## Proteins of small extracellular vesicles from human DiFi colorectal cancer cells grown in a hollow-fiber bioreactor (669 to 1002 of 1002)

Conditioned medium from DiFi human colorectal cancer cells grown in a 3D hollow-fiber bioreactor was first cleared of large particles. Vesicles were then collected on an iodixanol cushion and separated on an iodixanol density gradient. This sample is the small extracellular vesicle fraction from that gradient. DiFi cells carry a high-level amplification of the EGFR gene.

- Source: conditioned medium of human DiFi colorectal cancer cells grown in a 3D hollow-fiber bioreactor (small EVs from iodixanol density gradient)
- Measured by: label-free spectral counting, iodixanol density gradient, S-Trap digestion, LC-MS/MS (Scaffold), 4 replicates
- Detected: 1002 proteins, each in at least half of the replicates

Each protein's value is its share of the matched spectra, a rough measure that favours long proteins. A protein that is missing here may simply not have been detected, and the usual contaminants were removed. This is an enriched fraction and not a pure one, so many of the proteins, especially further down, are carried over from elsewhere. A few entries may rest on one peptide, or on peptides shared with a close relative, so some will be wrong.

Rank	Gene name	Name	Abundance (%)	Seen in	Annotated in
669	CAPNS1	Calpain small subunit 1	0.019	4/4	cytoplasm and cell membrane
670	AOC1	Diamine oxidase [copper-containing]	0.019	3/4	secreted and extracellular space
671	PSMA1	Proteasome subunit alpha type-1	0.019	4/4	cytoplasm and nucleus
672	PSMA3	Proteasome subunit alpha type-3	0.019	4/4	cytoplasm and nucleus
673	PRDX4	Peroxiredoxin-4	0.019	3/4	cytoplasm and endoplasmic reticulum
674	NOTCH3	Neurogenic locus notch homolog protein 3	0.019	4/4	cell membrane and nucleus
675	TUFM	Elongation factor Tu, mitochondrial	0.019	4/4	mitochondrion
676	SPTAN1	Spectrin alpha chain, non-erythrocytic 1	0.019	4/4	cytoplasm and cytoskeleton
677	CSNK2A1	Casein kinase II subunit alpha	0.019	4/4	nucleus
678	WLS	Protein wntless homolog	0.019	4/4	Golgi and cytoplasmic vesicle membrane
679	SLC39A14	Metal cation symporter ZIP14	0.019	4/4	cell membrane and apical cell membrane
680	TMED4	Transmembrane emp24 domain-containing protein 4	0.019	4/4	endoplasmic reticulum
681	ADGRG1	Adhesion G-protein coupled receptor G1	0.019	4/4	cell membrane and secreted
682	PCYOX1	Prenylcysteine oxidase 1	0.019	4/4	lysosome
683	TMEM30B	Cell cycle control protein 50B	0.019	4/4	cell membrane
684	SNF8	Vacuolar-sorting protein SNF8	0.019	4/4	cytoplasm and endosome membrane
685	TSPAN13	Tetraspanin-13	0.018	4/4	membrane
686	ARHGEF1	Rho guanine nucleotide exchange factor 1	0.018	4/4	cytoplasm and membrane
687	SEPTIN8	Septin-8	0.018	3/4	cytoplasm and cytoskeleton
688	SLC19A1	Reduced folate transporter	0.018	4/4	cell membrane and apical cell membrane
689	CTDSP1	Carboxy-terminal domain RNA polymerase II polypeptide A small phosphatase 1	0.018	4/4	nucleus
690	FCGRT	IgG receptor FcRn large subunit p51	0.018	4/4	cell membrane and endosome membrane
691	STK26	Serine/threonine-protein kinase 26	0.018	3/4	cytoplasm and Golgi
692	HYAL2	Hyaluronidase-2	0.018	4/4	cell membrane
693	ARPC1B	Actin-related protein 2/3 complex subunit 1B	0.018	4/4	cytoplasm and cytoskeleton
694	TRIP6	Thyroid receptor-interacting protein 6	0.018	4/4	cytoplasm and cytoskeleton
695	NSDHL	Sterol-4-alpha-carboxylate 3-dehydrogenase, decarboxylating	0.018	4/4	endoplasmic reticulum and lipid droplet
696	GJB1	Gap junction beta-1 protein	0.018	4/4	cell membrane and cell junction
697	SLC31A1	High affinity copper uptake protein 1	0.018	4/4	cell membrane and early endosome membrane
698	PLPP3	Phospholipid phosphatase 3	0.016	4/4	cell membrane and basolateral cell membrane
699	PNP	Purine nucleoside phosphorylase	0.016	4/4	cytoplasm
700	CAPZB	F-actin-capping protein subunit beta	0.016	4/4	cytoplasm and cytoskeleton
701	CHRM3	Muscarinic acetylcholine receptor M3	0.016	4/4	cell membrane and postsynaptic cell membrane
702	BCAP31	B-cell receptor-associated protein 31	0.016	4/4	endoplasmic reticulum
703	TOM1L2	TOM1-like protein 2	0.016	3/4	
704	AKR1A1	Aldo-keto reductase family 1 member A1	0.016	4/4	cytoplasm and cytosol
705	TAOK3	Serine/threonine-protein kinase TAO3	0.016	4/4	cytoplasm and cell membrane
706	ZC3HAV1	Zinc finger CCCH-type antiviral protein 1	0.016	4/4	cytoplasm and nucleus
707	CLRN3	Clarin-3	0.016	4/4	membrane
708	NKD1	Protein naked cuticle homolog 1	0.016	3/4	cell membrane and cytoplasm
709	GARS1	Glycine--tRNA ligase	0.016	4/4	cytoplasm and cell projection
710	TRPM4	Transient receptor potential cation channel subfamily M member 4	0.016	4/4	cell membrane and endoplasmic reticulum
711	MGAM2	Probable maltase-glucoamylase 2	0.016	4/4	membrane
712	HEPH	Hephaestin	0.016	4/4	basolateral cell membrane
713	SLC16A3	Monocarboxylate transporter 4	0.016	4/4	cell membrane and basolateral cell membrane
714	PSME2	Proteasome activator complex subunit 2	0.016	3/4	
715	CAPZA2	F-actin-capping protein subunit alpha-2	0.016	4/4	
716	TMPRSS2	Transmembrane protease serine 2	0.016	4/4	cell membrane and secreted
717	GOLPH3	Golgi phosphoprotein 3	0.016	4/4	Golgi and mitochondrion
718	QSOX1	Sulfhydryl oxidase 1	0.016	4/4	Golgi and secreted
719	DAG1	Dystroglycan 1	0.016	4/4	secreted and extracellular space
720	TMEM9	Proton-transporting V-type ATPase complex assembly regulator TMEM9	0.016	4/4	lysosome and late endosome membrane
721	PRKAG1	5'-AMP-activated protein kinase subunit gamma-1	0.016	4/4	
722	ACVR1B	Activin receptor type-1B	0.016	4/4	cell membrane
723	NKD2	Protein naked cuticle homolog 2	0.016	4/4	cell membrane and cytoplasm
724	NHERF1	Na(+)/H(+) exchange regulatory cofactor NHE-RF1	0.016	4/4	cytoplasm and apical cell membrane
725	CASKIN2	Caskin-2	0.016	4/4	cytoplasm
726	TMEM106B	Transmembrane protein 106B	0.016	4/4	late endosome membrane and lysosome
727	ATP5F1A	ATP synthase F(1) complex subunit alpha, mitochondrial	0.016	4/4	mitochondrion and cell membrane
728	SHOC2	Leucine-rich repeat protein SHOC-2	0.016	4/4	cytoplasm and nucleus
729	STK16	Serine/threonine-protein kinase 16	0.016	4/4	cytoplasm and perinuclear region
730	CHMP4C	Charged multivesicular body protein 4c	0.016	4/4	cytoplasm and cytosol
731	HEBP1	Heme-binding protein 1	0.016	4/4	cytoplasm
732	TSPAN3	Tetraspanin-3	0.016	4/4	membrane
733	GLO1	Lactoylglutathione lyase	0.016	4/4	
734	LLGL1	Lethal(2) giant larvae protein homolog 1	0.016	4/4	early endosome membrane and Golgi
735	MPZL2	Myelin protein zero-like protein 2	0.016	4/4	membrane
736	TMC7	Transmembrane channel-like protein 7	0.016	4/4	membrane
737	PEPD	Xaa-Pro dipeptidase	0.016	4/4	
738	RNF13	E3 ubiquitin-protein ligase RNF13	0.016	4/4	endoplasmic reticulum and late endosome membrane
739	PCBP2	Poly(rC)-binding protein 2	0.016	4/4	nucleus and cytoplasm
740	PPP2CA	Serine/threonine-protein phosphatase 2A catalytic subunit alpha isoform	0.016	4/4	cytoplasm and nucleus
741	KDELR1	ER lumen protein-retaining receptor 1	0.016	4/4	Golgi and cytoplasmic vesicle
742	H3-3A	Histone H3.3	0.016	4/4	nucleus and chromosome
743	SORD	Sorbitol dehydrogenase	0.016	4/4	mitochondrion and cell projection
744	PPP3CA	Protein phosphatase 3 catalytic subunit alpha	0.016	3/4	cytoplasm and cell membrane
745	APRT	Adenine phosphoribosyltransferase	0.016	4/4	cytoplasm
746	LGR5	Leucine-rich repeat-containing G-protein coupled receptor 5	0.015	4/4	cell membrane and Golgi
747	DAAM1	Disheveled-associated activator of morphogenesis 1	0.015	3/4	cytoplasm and cytoskeleton
748	DCUN1D3	DCN1-like protein 3	0.015	4/4	cell membrane and cytoplasm
749	STXBP2	Syntaxin-binding protein 2	0.015	4/4	
750	MAPKAPK3	MAP kinase-activated protein kinase 3	0.015	4/4	nucleus and cytoplasm
751	SERINC3	Serine incorporator 3	0.015	4/4	cell membrane and Golgi
752	GLG1	Golgi apparatus protein 1	0.015	4/4	Golgi and cytoplasm
753	KDF1	Keratinocyte differentiation factor 1	0.015	4/4	cytoplasm and cell junction
754	ABI1	Abl interactor 1	0.015	4/4	cytoplasm and nucleus
755	SLC39A6	Zinc transporter ZIP6	0.015	4/4	cell membrane and cell projection
756	RHPN2	Rhophilin-2	0.015	4/4	cytoplasm and perinuclear region
757	GNG12	Guanine nucleotide-binding protein G(I)/G(S)/G(O) subunit gamma-12	0.015	4/4	cell membrane
758	HINT1	Adenosine 5'-monophosphoramidase HINT1	0.015	3/4	cytoplasm and nucleus
759	KRT19	Keratin, type I cytoskeletal 19	0.015	4/4	
760	CNDP2	Cytosolic non-specific dipeptidase	0.015	4/4	cytoplasm
761	PSMB3	Proteasome subunit beta type-3	0.015	4/4	cytoplasm and nucleus
762	GPX2	Glutathione peroxidase 2	0.015	4/4	cytoplasm and cytosol
763	FKBP4	Peptidyl-prolyl cis-trans isomerase FKBP4	0.015	4/4	cytoplasm and cytosol
764	RPS17	Small ribosomal subunit protein eS17	0.015	4/4	cytoplasm and nucleus
765	TMEM200A	Transmembrane protein 200A	0.015	4/4	membrane
766	PIR	Pirin	0.015	4/4	nucleus and cytoplasm
767	TBC1D10B	TBC1 domain family member 10B	0.015	4/4	cytoplasm and cell membrane
768	ATP5F1B	ATP synthase F(1) complex subunit beta, mitochondrial	0.015	4/4	mitochondrion
769	VDAC1	Non-selective voltage-gated ion channel VDAC1	0.015	3/4	mitochondrion and cell membrane
770	PGRMC1	Membrane-associated progesterone receptor component 1	0.015	3/4	microsome membrane and smooth endoplasmic reticulum membrane
771	ABCB6	ATP-binding cassette sub-family B member 6	0.015	4/4	cell membrane and mitochondrion
772	CLN3	Battenin	0.015	4/4	lysosome and late endosome
773	ATP8A1	Phospholipid-transporting ATPase IA	0.015	4/4	cytoplasmic vesicle and secretory vesicle
774	FIBP	Acidic fibroblast growth factor intracellular-binding protein	0.015	4/4	nucleus and endomembrane system
775	STARD10	START domain-containing protein 10	0.015	4/4	cell projection and cilium
776	SPNS1	Protein spinster homolog 1	0.015	4/4	lysosome and mitochondrion
777	RPN2	Dolichyl-diphosphooligosaccharide--protein glycosyltransferase subunit 2	0.015	4/4	endoplasmic reticulum
778	IPO7	Importin-7	0.015	4/4	cytoplasm and nucleus
779	SPAG1	Sperm-associated antigen 1	0.015	3/4	cytoplasm and dynein axonemal particle
780	SERINC2	Serine incorporator 2	0.015	4/4	cell membrane
781	MIB1	E3 ubiquitin-protein ligase MIB1	0.015	4/4	cytoplasm and cytoskeleton
782	ARHGEF39	Rho guanine nucleotide exchange factor 39	0.014	3/4	cell membrane
783	TXNRD1	Thioredoxin reductase 1, cytoplasmic	0.012	4/4	cytoplasm and nucleus
784	RAB21	Ras-related protein Rab-21	0.012	3/4	endoplasmic reticulum and Golgi
785	STX3	Syntaxin-3	0.012	4/4	apical cell membrane and nucleus
786	ARPC2	Actin-related protein 2/3 complex subunit 2	0.012	4/4	cytoplasm and cytoskeleton
787	AKR1C1	Aldo-keto reductase family 1 member C1	0.012	2/4	cytoplasm and cytosol
788	COMT	Catechol O-methyltransferase	0.012	4/4	cytoplasm and cell membrane
789	PIK3C2B	Phosphatidylinositol 4-phosphate 3-kinase C2 domain-containing subunit beta	0.012	3/4	microsome and cell membrane
790	CTSC	Dipeptidyl peptidase 1	0.012	4/4	lysosome
791	CHMP3	Charged multivesicular body protein 3	0.012	4/4	cytoplasm and cytosol
792	FNBP1L	Formin-binding protein 1-like	0.012	4/4	cytoplasm and cytoskeleton
793	TXNDC5	Thioredoxin domain-containing protein 5	0.012	4/4	endoplasmic reticulum
794	PTPN6	Tyrosine-protein phosphatase non-receptor type 6	0.012	4/4	cytoplasm and nucleus
795	CAPZA1	F-actin-capping protein subunit alpha-1	0.012	4/4	cytoplasm and cytoskeleton
796	KRT20	Keratin, type I cytoskeletal 20	0.012	4/4	cytoplasm
797	TTYH2	Protein tweety homolog 2	0.012	4/4	cell membrane
798	EPN1	Epsin-1	0.012	4/4	cytoplasm and cell membrane
799	NDRG3	Protein NDRG3	0.012	4/4	
800	FAM3C	Protein FAM3C	0.012	4/4	secreted and cytoplasmic vesicle
801	LPP	Lipoma-preferred partner	0.012	3/4	nucleus and cytoplasm
802	GOT2	Aspartate aminotransferase, mitochondrial	0.011	3/4	mitochondrion and cell membrane
803	TSN	Translin	0.011	3/4	cytoplasm and nucleus
804	PSMB8	Proteasome subunit beta type-8	0.011	3/4	cytoplasm and nucleus
805	HEXA	Beta-hexosaminidase subunit alpha	0.011	3/4	lysosome
806	ABHD14B	Putative protein-lysine deacylase ABHD14B	0.011	3/4	cytoplasm and nucleus
807	FDPS	Farnesyl pyrophosphate synthase	0.011	3/4	cytoplasm
808	PALS1	Protein PALS1	0.011	3/4	Golgi and cell membrane
809	RIT1	GTP-binding protein Rit1	0.011	4/4	cell membrane
810	WASL	Actin nucleation-promoting factor WASL	0.011	4/4	cytoplasm and cytoskeleton
811	PFN2	Profilin-2	0.011	4/4	cytoplasm and cytoskeleton
812	S100A13	Protein S100-A13	0.011	4/4	cytoplasm and secreted
813	ACLY	ATP-citrate synthase	0.011	4/4	cytoplasm and cytosol
814	PRKAR1A	cAMP-dependent protein kinase type I-alpha regulatory subunit	0.011	4/4	cell membrane
815	EIF4G2	Eukaryotic translation initiation factor 4 gamma 2	0.011	3/4	
816	PDXK	Pyridoxal kinase	0.011	4/4	cytoplasm and cytosol
817	ARPC4	Actin-related protein 2/3 complex subunit 4	0.011	4/4	cytoplasm and cytoskeleton
818	CYCS	Cytochrome c	0.011	4/4	mitochondrion
819	TSPAN7	Tetraspanin-7	0.011	4/4	membrane
820	TMED9	Transmembrane emp24 domain-containing protein 9	0.011	4/4	endoplasmic reticulum and Golgi
821	ASS1	Argininosuccinate synthase	0.011	4/4	cytoplasm and cytosol
822	ACTR2	Actin-related protein 2	0.011	4/4	cytoplasm and cytoskeleton
823	ZDHHC5	Palmitoyltransferase ZDHHC5	0.011	4/4	cell membrane and synapse
824	ULK3	Serine/threonine-protein kinase ULK3	0.011	4/4	cytoplasm
825	AREG	Amphiregulin	0.011	4/4	membrane
826	AIDA	Axin interactor, dorsalization-associated protein	0.011	4/4	
827	DIAPH1	Protein diaphanous homolog 1	0.011	4/4	cell membrane and cell projection
828	PIK3R2	Phosphatidylinositol 3-kinase regulatory subunit beta	0.011	4/4	
829	BAIAP2L2	BAR/IMD domain-containing adapter protein 2-like 2	0.011	4/4	cell membrane and cell junction
830	TFG	Protein TFG	0.011	4/4	endoplasmic reticulum
831	WWP2	NEDD4-like E3 ubiquitin-protein ligase WWP2	0.011	4/4	nucleus
832	APEH	Acylamino-acid-releasing enzyme	0.011	4/4	cytoplasm
833	SDC4	Syndecan-4	0.011	3/4	membrane and secreted
834	LAMTOR1	Ragulator complex protein LAMTOR1	0.011	3/4	lysosome and late endosome membrane
835	RSPRY1	RING finger and SPRY domain-containing protein 1	0.011	4/4	secreted
836	RAB9A	Ras-related protein Rab-9A	0.011	4/4	cell membrane and endoplasmic reticulum
837	DPYSL2	Dihydropyrimidinase-related protein 2	0.011	3/4	cytoplasm and cytosol
838	HEXB	Beta-hexosaminidase subunit beta	0.011	3/4	lysosome and cytoplasmic vesicle
839	PAFAH1B3	Platelet-activating factor acetylhydrolase IB subunit alpha1	0.011	4/4	cytoplasm
840	ITFG1	T-cell immunomodulatory protein	0.011	3/4	secreted and membrane
841	GALNT2	Polypeptide N-acetylgalactosaminyltransferase 2	0.011	3/4	Golgi and secreted
842	SERPINB5	Serpin B5	0.011	3/4	secreted and extracellular space
843	G6PD	Glucose-6-phosphate 1-dehydrogenase	0.011	3/4	cytoplasm and cytosol
844	DHCR7	7-dehydrocholesterol reductase	0.011	3/4	endoplasmic reticulum
845	EPB41	Protein 4.1	0.011	3/4	cytoplasm and cytoskeleton
846	UBL3	Ubiquitin-like protein 3	0.008	4/4	cell membrane
847	VANGL1	Vang-like protein 1	0.008	4/4	cell membrane
848	P2RY2	P2Y purinoceptor 2	0.008	4/4	cell membrane
849	GANAB	Neutral alpha-glucosidase AB	0.008	4/4	endoplasmic reticulum and Golgi
850	NPEPPS	Puromycin-sensitive aminopeptidase	0.008	3/4	cytoplasm and cytosol
851	EIF6	Eukaryotic translation initiation factor 6	0.008	4/4	cytoplasm and nucleus
852	BAG5	BAG family molecular chaperone regulator 5	0.008	4/4	
853	C2CD5	C2 domain-containing protein 5	0.008	4/4	cytoplasmic vesicle membrane and cytoplasm
854	ARHGAP39	Rho GTPase-activating protein 39	0.008	4/4	nucleus
855	TNFRSF10B	Tumor necrosis factor receptor superfamily member 10B	0.008	3/4	membrane
856	CD99	CD99 antigen	0.008	4/4	membrane
857	CBLC	E3 ubiquitin-protein ligase CBL-C	0.008	4/4	
858	NUMB	Protein numb homolog	0.008	4/4	cell membrane and endosome membrane
859	ERMP1	Endoplasmic reticulum metallopeptidase 1	0.008	3/4	endoplasmic reticulum
860	ATRAID	All-trans retinoic acid-induced differentiation factor	0.008	4/4	nucleus and cell membrane
861	ABR	Active breakpoint cluster region-related protein	0.008	4/4	cell projection and dendritic spine
862	VTI1B	Vesicle transport through interaction with t-SNAREs homolog 1B	0.008	4/4	early endosome membrane and late endosome membrane
863	BCAM	Basal cell adhesion molecule	0.008	4/4	cell membrane
864	SLC43A1	Large neutral amino acids transporter small subunit 3	0.008	4/4	cell membrane and apical cell membrane
865	UBE2V1	Ubiquitin-conjugating enzyme E2 variant 1	0.008	4/4	nucleus
866	UBTD1	Ubiquitin domain-containing protein 1	0.008	3/4	
867	UGP2	UTP--glucose-1-phosphate uridylyltransferase	0.008	3/4	cytoplasm
868	SERINC1	Serine incorporator 1	0.008	4/4	endoplasmic reticulum
869	SLC29A2	Equilibrative nucleoside transporter 2	0.008	4/4	apical cell membrane and basolateral cell membrane
870	SLC38A2	Sodium-coupled neutral amino acid symporter 2	0.008	4/4	cell membrane
871	PIN4	Peptidyl-prolyl cis-trans isomerase NIMA-interacting 4	0.008	4/4	nucleus and nucleolus
872	LYPLA1	Acyl-protein thioesterase 1	0.008	3/4	cytoplasm and cell membrane
873	SCAMP4	Secretory carrier-associated membrane protein 4	0.008	4/4	membrane
874	LRP5	Low-density lipoprotein receptor-related protein 5	0.008	3/4	membrane and endoplasmic reticulum
875	RHEB	GTP-binding protein Rheb	0.008	3/4	endomembrane system and lysosome
876	DMBT1	Scavenger receptor cysteine-rich domain-containing protein DMBT1	0.008	4/4	secreted
877	PROCR	Endothelial protein C receptor	0.008	4/4	membrane
878	GART	Trifunctional purine biosynthetic protein adenosine-3	0.008	4/4	
879	STX8	Syntaxin-8	0.0079	2/4	membrane
880	EFR3A	Protein EFR3 homolog A	0.0079	2/4	cell membrane and cytoplasm
881	PLEKHF2	Pleckstrin homology domain-containing family F member 2	0.0078	3/4	early endosome membrane and endoplasmic reticulum
882	ARPC3	Actin-related protein 2/3 complex subunit 3	0.0078	3/4	cytoplasm and cytoskeleton
883	TMEM33	Transmembrane protein 33	0.0078	4/4	endoplasmic reticulum and melanosome
884	PLEKHN1	Pleckstrin homology domain-containing family N member 1	0.0078	4/4	cell membrane and mitochondrion
885	GSS	Glutathione synthetase	0.0078	3/4	
886	BLVRB	Flavin reductase (NADPH)	0.0078	4/4	cytoplasm
887	OLA1	Obg-like ATPase 1	0.0078	4/4	cytoplasm and nucleus
888	SET	Protein SET	0.0078	4/4	cytoplasm and cytosol
889	TXNDC17	Thioredoxin domain-containing protein 17	0.0078	3/4	cytoplasm
890	MARVELD3	MARVEL domain-containing protein 3	0.0078	4/4	membrane and cell junction
891	DOP1B	Protein DOP1B	0.0078	3/4	early endosome membrane and Golgi
892	MIF	Macrophage migration inhibitory factor	0.0078	4/4	secreted and cytoplasm
893	NUCB2	Nucleobindin-2	0.0078	4/4	Golgi and membrane
894	PIK3R1	Phosphatidylinositol 3-kinase regulatory subunit alpha	0.0078	4/4	
895	PEF1	Peflin	0.0078	4/4	cytoplasm and endoplasmic reticulum
896	ITGA9	Integrin alpha-9	0.0078	3/4	membrane
897	MYO10	Unconventional myosin-X	0.0078	3/4	cytoplasm and cytosol
898	EXOC4	Exocyst complex component 4	0.0078	4/4	midbody and midbody ring
899	CSK	Tyrosine-protein kinase CSK	0.0078	3/4	cytoplasm and cell membrane
900	SLCO4A1	Solute carrier organic anion transporter family member 4A1	0.0078	3/4	cell membrane
901	TRIM25	E3 ubiquitin/ISG15 ligase TRIM25	0.0078	3/4	cytoplasm and stress granule
902	ECI1	Enoyl-CoA delta isomerase 1, mitochondrial	0.0078	3/4	mitochondrion
903	PXN	Paxillin	0.0078	4/4	cytoplasm and cytoskeleton
904	ATP2A2	Sarcoplasmic/endoplasmic reticulum calcium ATPase 2	0.0078	4/4	endoplasmic reticulum and sarcoplasmic reticulum membrane
905	DYNLL1	Dynein light chain 1, cytoplasmic	0.0078	4/4	cytoplasm and cytoskeleton
906	DLST	Dihydrolipoyllysine-residue succinyltransferase component of 2-oxoglutarate dehydrogenase complex, mitochondrial	0.0078	4/4	mitochondrion and nucleus
907	SLC35F6	Solute carrier family 35 member F6	0.0078	4/4	mitochondrion and lysosome
908	RPN1	Dolichyl-diphosphooligosaccharide--protein glycosyltransferase subunit 1	0.0078	4/4	endoplasmic reticulum and melanosome
909	L1CAM	Neural cell adhesion molecule L1	0.0078	4/4	cell membrane and cell projection
910	USP14	Ubiquitin carboxyl-terminal hydrolase 14	0.0078	3/4	cytoplasm and cell membrane
911	DDX1	ATP-dependent RNA helicase DDX1	0.0078	4/4	nucleus and cytoplasm
912	AMIGO2	Amphoterin-induced protein 2	0.0078	4/4	cell membrane and nucleus
913	TMEM176A	Transmembrane protein 176A	0.0078	4/4	membrane
914	LRP1	Prolow-density lipoprotein receptor-related protein 1	0.0078	4/4	cell membrane and membrane
915	LAMTOR3	Ragulator complex protein LAMTOR3	0.0078	4/4	late endosome membrane
916	LRP6	Low-density lipoprotein receptor-related protein 6	0.0078	4/4	cell membrane and endoplasmic reticulum
917	KIAA0040	Uncharacterized protein KIAA0040	0.0078	4/4	membrane
918	HPRT1	Hypoxanthine-guanine phosphoribosyltransferase	0.0078	4/4	cytoplasm
919	HSPA9	Stress-70 protein, mitochondrial	0.0078	4/4	mitochondrion and nucleus
920	CLDN10	Claudin-10	0.0078	3/4	cell junction and tight junction
921	CHMP1B	Charged multivesicular body protein 1b	0.0078	4/4	cytoplasm and cytosol
922	NECTIN2	Nectin-2	0.0078	4/4	cell membrane
923	EEF1B2	Elongation factor 1-beta	0.0078	4/4	
924	GSTM3	Glutathione S-transferase Mu 3	0.0078	4/4	cytoplasm
925	PPP2R2A	Serine/threonine-protein phosphatase 2A 55 kDa regulatory subunit B alpha isoform	0.0078	4/4	
926	PODXL2	Podocalyxin-like protein 2	0.0078	4/4	membrane
927	SBDS	Ribosome maturation protein SBDS	0.0078	4/4	cytoplasm and nucleus
928	PVR	Poliovirus receptor	0.0078	4/4	cell membrane and secreted
929	AP1M2	AP-1 complex subunit mu-2	0.0078	4/4	Golgi and cytoplasmic vesicle
930	CCT4	T-complex protein 1 subunit delta	0.0078	4/4	cytoplasm and melanosome
931	GRTP1	Growth hormone-regulated TBC protein 1	0.0078	4/4	
932	SUMO2	Small ubiquitin-related modifier 2	0.0078	4/4	nucleus and pml body
933	LYPLA2	Acyl-protein thioesterase 2	0.0078	4/4	cytoplasm
934	DNPH1	5-hydroxymethyl-dUMP N-hydrolase	0.0078	4/4	cytoplasm and nucleus
935	SLC5A3	Sodium/myo-inositol cotransporter	0.0076	2/4	apical cell membrane and basolateral cell membrane
936	APP	Amyloid-beta precursor protein	0.0076	3/4	cell membrane and membrane
937	CALM1	Calmodulin-1	0.0075	3/4	cytoplasm and cytoskeleton
938	S100P	Protein S100-P	0.0075	3/4	nucleus and cytoplasm
939	SLC35B2	Adenosine 3'-phospho 5'-phosphosulfate transporter 1	0.0075	3/4	Golgi
940	CST3	Cystatin-C	0.0075	3/4	secreted
941	DDT	D-dopachrome decarboxylase	0.0075	3/4	cytoplasm
942	GSR	Glutathione reductase, mitochondrial	0.0075	3/4	mitochondrion and cytoplasm
943	ATP10B	Phospholipid-transporting ATPase VB	0.0075	3/4	late endosome membrane and lysosome
944	COL17A1	Collagen alpha-1(XVII) chain	0.0075	3/4	cell junction and hemidesmosome
945	CADM4	Cell adhesion molecule 4	0.0075	3/4	membrane
946	PSMB4	Proteasome subunit beta type-4	0.0075	3/4	cytoplasm and nucleus
947	PSMA5	Proteasome subunit alpha type-5	0.0075	3/4	cytoplasm and nucleus
948	VPS29	Vacuolar protein sorting-associated protein 29	0.0073	3/4	cytoplasm and membrane
949	PLEKHA4	Pleckstrin homology domain-containing family A member 4	0.0073	3/4	cytoplasm and membrane
950	MAPK13	Mitogen-activated protein kinase 13	0.0073	3/4	
951	PAK2	Serine/threonine-protein kinase PAK 2	0.0073	3/4	cytoplasm and nucleus
952	PTK2	Focal adhesion kinase 1	0.0073	3/4	cell junction and focal adhesion
953	EXOC1	Exocyst complex component 1	0.0073	3/4	midbody and midbody ring
954	SBF1	Myotubularin-related protein 5	0.0073	3/4	cytoplasm and perinuclear region
955	TBCA	Tubulin-specific chaperone A	0.0073	3/4	cytoplasm and cytoskeleton
956	PPIL1	Peptidyl-prolyl cis-trans isomerase-like 1	0.0073	3/4	nucleus
957	ETFB	Electron transfer flavoprotein subunit beta	0.0073	3/4	mitochondrion
958	UBE2M	NEDD8-conjugating enzyme Ubc12	0.0073	3/4	
959	ENPP3	Ectonucleotide pyrophosphatase/phosphodiesterase family member 3	0.0073	3/4	cell membrane and apical cell membrane
960	TES	Testin	0.0073	3/4	cytoplasm and cell junction
961	VPS35	Vacuolar protein sorting-associated protein 35	0.0073	3/4	cytoplasm and membrane
962	ADSS2	Adenylosuccinate synthetase isozyme 2	0.0073	3/4	cytoplasm and mitochondrion
963	RPS13	Small ribosomal subunit protein uS15	0.0073	3/4	cytoplasm and nucleus
964	CPT1A	Carnitine O-palmitoyltransferase 1, liver isoform	0.0073	3/4	mitochondrion
965	SLC50A1	Sugar transporter SWEET1	0.0073	3/4	Golgi and cell membrane
966	COPA	Coatomer subunit alpha	0.0073	3/4	cytoplasm and Golgi
967	SYK	Tyrosine-protein kinase SYK	0.0073	3/4	cell membrane and cytoplasm
968	TMEM63A	Mechanosensitive cation channel TMEM63A	0.0073	3/4	lysosome and early endosome membrane
969	SLC26A2	Sulfate transporter	0.0073	3/4	cell membrane and apical cell membrane
970	KPNB1	Importin subunit beta-1	0.0073	3/4	cytoplasm and nucleus
971	AARS1	Alanine--tRNA ligase, cytoplasmic	0.0073	3/4	cytoplasm and nucleus
972	ACO1	Cytoplasmic aconitate hydratase	0.007	2/4	cytoplasm and cytosol
973	PACC1	Proton-activated chloride channel	0.004	2/4	cell membrane
974	ATP6V0D1	V-type proton ATPase subunit d 1	0.004	2/4	membrane and lysosome
975	SH3BGRL2	SH3 domain-binding glutamic acid-rich-like protein 2	0.004	2/4	nucleus
976	IQGAP3	Ras GTPase-activating-like protein IQGAP3	0.004	2/4	
977	SPNS2	Sphingosine-1-phosphate transporter SPNS2	0.004	2/4	cell membrane and endosome membrane
978	ATP13A3	Polyamine-transporting ATPase 13A3	0.004	2/4	recycling endosome membrane and early endosome membrane
979	IPO5	Importin-5	0.004	2/4	cytoplasm and nucleus
980	TSPAN33	Tetraspanin-33	0.004	2/4	cell membrane and cell junction
981	ARHGAP12	Rho GTPase-activating protein 12	0.004	2/4	
982	PRKAA1	5'-AMP-activated protein kinase catalytic subunit alpha-1	0.004	2/4	cytoplasm and nucleus
983	HAS3	Hyaluronan synthase 3	0.004	2/4	cell membrane and Golgi
984	XPO1	Exportin-1	0.004	2/4	cytoplasm and nucleus
985	ECH1	Delta(3,5)-Delta(2,4)-dienoyl-CoA isomerase, mitochondrial	0.004	2/4	mitochondrion and peroxisome
986	KDELR2	ER lumen protein-retaining receptor 2	0.004	2/4	endoplasmic reticulum and Golgi
987	DYNC1H1	Cytoplasmic dynein 1 heavy chain 1	0.004	2/4	cytoplasm and cytoskeleton
988	GUSB	Beta-glucuronidase	0.004	2/4	lysosome
989	PSMB5	Proteasome subunit beta type-5	0.004	2/4	cytoplasm and nucleus
990	CORO1C	Coronin-1C	0.0038	2/4	cell membrane and cell projection
991	PATJ	InaD-like protein	0.0038	2/4	cell junction and tight junction
992	GGCT	Gamma-glutamylcyclotransferase	0.0038	2/4	
993	ALCAM	CD166 antigen	0.0038	2/4	cell membrane and cell projection
994	ITGB8	Integrin beta-8	0.0038	2/4	cell membrane
995	FSCN1	Fascin	0.0035	2/4	cytoplasm and cytosol
996	AK1	Adenylate kinase isoenzyme 1	0.0035	2/4	cytoplasm
997	TPM4	Tropomyosin alpha-4 chain	0.0035	2/4	cytoplasm and cytoskeleton
998	LIPH	Lipase member H	0.0035	2/4	secreted and cell membrane
999	MYORG	Myogenesis-regulating glycosidase	0.0035	2/4	nucleus and endoplasmic reticulum
1000	ATG9A	Autophagy-related protein 9A	0.0035	2/4	preautophagosomal structure membrane and cytoplasmic vesicle
1001	ARPC1A	Actin-related protein 2/3 complex subunit 1A	0.0035	2/4	cytoplasm and cytoskeleton
1002	ADH5	Alcohol dehydrogenase class-3	0.0035	2/4	cytoplasm